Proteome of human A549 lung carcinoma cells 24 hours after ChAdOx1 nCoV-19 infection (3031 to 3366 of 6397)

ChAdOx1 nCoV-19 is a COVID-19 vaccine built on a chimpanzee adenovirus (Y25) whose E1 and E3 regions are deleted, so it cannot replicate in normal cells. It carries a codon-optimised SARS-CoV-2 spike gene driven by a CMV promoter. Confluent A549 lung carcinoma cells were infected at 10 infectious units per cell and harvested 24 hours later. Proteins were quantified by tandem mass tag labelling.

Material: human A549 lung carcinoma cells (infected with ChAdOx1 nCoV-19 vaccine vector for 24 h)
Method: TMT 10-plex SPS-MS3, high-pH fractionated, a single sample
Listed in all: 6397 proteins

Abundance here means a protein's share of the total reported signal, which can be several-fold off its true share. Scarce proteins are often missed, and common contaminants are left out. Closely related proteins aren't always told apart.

SIRT5: 72 ppm; NUP37: 72 ppm; BORCS5: 72 ppm; ACADS: 72 ppm; MACO1: 72 ppm; SACS: 72 ppm; CLPP: 72 ppm; NF2: 71 ppm; METTL16: 71 ppm; NSMAF: 71 ppm; PAFAH1B2: 71 ppm; COA4: 71 ppm; ZNF281: 71 ppm; EMC2: 71 ppm; DLGAP4: 71 ppm; ZDHHC5: 71 ppm; MAIP1: 71 ppm; SDE2: 71 ppm; GSDME: 71 ppm; TRMT112: 71 ppm; DHRS3: 71 ppm; TDP2: 71 ppm; STAU2: 71 ppm; UBE2G1: 71 ppm; THBS1: 71 ppm; VARS2: 71 ppm; SSH3: 71 ppm; PAXX: 71 ppm.
TIA1: 71 ppm; RPA2: 71 ppm; KYAT3: 71 ppm; RAB5B: 71 ppm; CMC1: 71 ppm; NKAP: 70 ppm; SMPD4: 70 ppm; DSN1: 70 ppm; TIMM9: 70 ppm; CASC3: 70 ppm; NDUFB9: 70 ppm; TBC1D20: 70 ppm; OSTF1: 70 ppm; ACOX3: 70 ppm; TAOK1: 70 ppm; UHRF2: 70 ppm; MAN2B1: 70 ppm; CBR3: 70 ppm; NDUFS4: 70 ppm; ALG1: 70 ppm; FHL1: 70 ppm; NSD3: 70 ppm; PECR: 70 ppm; POF1B: 70 ppm; MMTAG2: 70 ppm; TOM1L1: 70 ppm; SCAMP1: 70 ppm; TFCP2: 70 ppm.
STX4: 70 ppm; ZFPL1: 69 ppm; RAB4A: 69 ppm; LCLAT1: 69 ppm; NIPSNAP3A: 69 ppm; SLAIN2: 69 ppm; ECI1: 69 ppm; ALDH5A1: 69 ppm; RIPK1: 69 ppm; MFF: 69 ppm; TFPI2: 69 ppm; TP53RK: 69 ppm; NR2F2: 69 ppm; PIP4K2C: 69 ppm; WDR55: 69 ppm; USP32: 69 ppm; PDE8A: 69 ppm; STEAP3: 69 ppm; SEC11A: 69 ppm; TRIP6: 69 ppm; C19orf47: 69 ppm; MRPL14: 69 ppm; GPAA1: 69 ppm; TXN2: 69 ppm; COX15: 69 ppm; IDH3G: 68 ppm; VPS51: 68 ppm; TEX264: 68 ppm.
BUB1: 68 ppm; RINT1: 68 ppm; KIAA1671: 68 ppm; JAGN1: 68 ppm; POGLUT3: 68 ppm; SGPP1: 68 ppm; POLR2J: 68 ppm; HPGD: 68 ppm; NIF3L1: 68 ppm; SRGAP2: 68 ppm; NDUFAB1: 68 ppm; HS2ST1: 68 ppm; STX7: 68 ppm; DPP7: 68 ppm; ATP5MJ: 68 ppm; UBE2H: 68 ppm; SLC25A20: 68 ppm; FTH1: 68 ppm; UBL4A: 68 ppm; HAUS7: 68 ppm; PLBD2: 67 ppm; SOD2: 67 ppm; ALAS1: 67 ppm; MECP2: 67 ppm; VPS25: 67 ppm; CTTNBP2NL: 67 ppm; DDX59: 67 ppm; PBXIP1: 67 ppm.
NUP43: 67 ppm; ATR: 67 ppm; NUP58: 67 ppm; WBP4: 67 ppm; IGFBP3: 67 ppm; WRAP53: 67 ppm; MDC1: 67 ppm; UBXN4: 67 ppm; BPHL: 67 ppm; FZD6: 67 ppm; NDUFB7: 67 ppm; EIF2B2: 67 ppm; TDP1: 67 ppm; ITPRIP: 67 ppm; UBE2E1: 67 ppm; RBM3: 66 ppm; PPP1R8: 66 ppm; TMEM132A: 66 ppm; EEF2K: 66 ppm; UTP3: 66 ppm; MRPL17: 66 ppm; APTX: 66 ppm; PLCD3: 66 ppm; PDZK1: 66 ppm; TFB1M: 66 ppm; CADM1: 66 ppm; SLC39A14: 66 ppm; RALGAPB: 66 ppm.
VPS26B: 66 ppm; VIL1: 66 ppm; ZDHHC13: 66 ppm; AURKB: 66 ppm; QKI: 66 ppm; CNOT11: 66 ppm; CEP97: 66 ppm; MTX1: 66 ppm; HSPA13: 66 ppm; CDKAL1: 66 ppm; POLR2E: 66 ppm; CGN: 66 ppm; TRAPPC12: 65 ppm; C19orf53: 65 ppm; RABGGTB: 65 ppm; ABCB6: 65 ppm; WDR48: 65 ppm; BRK1: 65 ppm; NDUFS7: 65 ppm; ACTR8: 65 ppm; TMEM209: 65 ppm; PNPO: 65 ppm; SSR4: 65 ppm; PURB: 65 ppm; POLR2H: 65 ppm; RWDD1: 65 ppm; PRKCD: 65 ppm; MICALL1: 65 ppm.
MFAP1: 65 ppm; PPP1R2: 65 ppm; ORC2: 65 ppm; DPH6: 65 ppm; NFYC: 65 ppm; EPHB4: 65 ppm; SOAT1: 65 ppm; TUBGCP6: 65 ppm; DDX51: 65 ppm; ARMC10: 65 ppm; KIF22: 65 ppm; ORC1: 64 ppm; DHX34: 64 ppm; NECAP2: 64 ppm; GID8: 64 ppm; URB2: 64 ppm; SLFN5: 64 ppm; RIDA: 64 ppm; EMC4: 64 ppm; FAM98C: 64 ppm; CENPV: 64 ppm; C15orf40: 64 ppm; RNGTT: 64 ppm; CRYZL1: 64 ppm; NECTIN2: 64 ppm; CDK5: 64 ppm; SETD1A: 64 ppm; MLLT3: 64 ppm.
FAU: 64 ppm; FTL: 64 ppm; DLG1: 64 ppm; COX7C: 64 ppm; PLD3: 63 ppm; CHAF1B: 63 ppm; CD81: 63 ppm; ERICH5: 63 ppm; WDR41: 63 ppm; ANK3: 63 ppm; AKT1S1: 63 ppm; NEBL: 63 ppm; INA: 63 ppm; COA3: 63 ppm; MOCS3: 63 ppm; ELP6: 63 ppm; NMT2: 63 ppm; GNAI3: 63 ppm; ATP6V0A2: 63 ppm; RAB5A: 63 ppm; FBXO3: 63 ppm; BLM: 63 ppm; ALDH8A1: 63 ppm; TRIM56: 63 ppm; CDK6: 63 ppm; TRMT61B: 63 ppm; RPA3: 63 ppm; FHIP2A: 63 ppm.
AGPAT5: 63 ppm; KCNAB2: 63 ppm; CHMP6: 63 ppm; GALK2: 63 ppm; MCAT: 63 ppm; MUL1: 63 ppm; ANAPC4: 63 ppm; TOX4: 62 ppm; NDUFAF5: 62 ppm; PML: 62 ppm; CROT: 62 ppm; KLHDC4: 62 ppm; DCTN6: 62 ppm; IRF2BP1: 62 ppm; MT2A: 62 ppm; THEM6: 62 ppm; CTSZ: 62 ppm; PMS1: 62 ppm; NCAPG2: 62 ppm; EIF1AD: 62 ppm; PEX14: 62 ppm; TTI1: 62 ppm; VIRMA: 62 ppm; PDCD4: 62 ppm; MICAL2: 62 ppm; TMEM106B: 62 ppm; PPP1R14A: 62 ppm; GCSH: 62 ppm.
CRIPT: 62 ppm; SPG21: 62 ppm; ATP6V1G1: 62 ppm; PGRMC1: 62 ppm; NDUFB3: 62 ppm; RFX1: 62 ppm; NCAPD3: 62 ppm; UBQLN2: 62 ppm; RBSN: 62 ppm; MTMR12: 62 ppm; DHRS7: 62 ppm; TMED4: 62 ppm; EXOSC8: 62 ppm; CAMLG: 62 ppm; INTS10: 62 ppm; RBBP4: 61 ppm; FUCA2: 61 ppm; LAP3: 61 ppm; RIOK3: 61 ppm; COPZ1: 61 ppm; CEBPB: 61 ppm; ISOC1: 61 ppm; PTBP3: 61 ppm; CACTIN: 61 ppm; ANO10: 61 ppm; UBAC2: 61 ppm; DBT: 61 ppm; MRPS2: 61 ppm.
FBXO21: 61 ppm; RALA: 61 ppm; COQ3: 61 ppm; MRPS6: 61 ppm; TSEN54: 61 ppm; THSD7A: 61 ppm; CFAP36: 61 ppm; MRPL28: 61 ppm; UBE2V2: 61 ppm; TXNRD2: 61 ppm; RPUSD4: 61 ppm; PRNP: 61 ppm; TRA2A: 61 ppm; NACC1: 61 ppm; WDR18: 61 ppm; PHACTR4: 61 ppm; FXN: 61 ppm; WWC1: 61 ppm; SYP: 60 ppm; ACAD11: 60 ppm; TMEM109: 60 ppm; TRA2B: 60 ppm; CDK5RAP2: 60 ppm; ASRGL1: 60 ppm; TP53BP2: 60 ppm; COQ9: 60 ppm; APAF1: 60 ppm; WDR81: 60 ppm.
NME7: 60 ppm; BCAS1: 60 ppm; PARP2: 60 ppm; SP1: 60 ppm; NUDT1: 60 ppm; MAP7D2: 60 ppm; TAF6: 60 ppm; MTX2: 60 ppm; PPP4C: 60 ppm; QTRT2: 60 ppm; ACSS2: 60 ppm; CDH17: 60 ppm; PPP1R13L: 60 ppm; CEP85: 60 ppm; PDIA5: 60 ppm; TMEM70: 60 ppm; DYNLT1: 60 ppm; MARK3: 60 ppm; MRPL35: 59 ppm; BRD2: 59 ppm; TRIAP1: 59 ppm; ITFG1: 59 ppm; PRKD2: 59 ppm; LPCAT3: 59 ppm; KIFC1: 59 ppm; CHCHD2: 59 ppm; PTPRA: 59 ppm; SNX4: 59 ppm.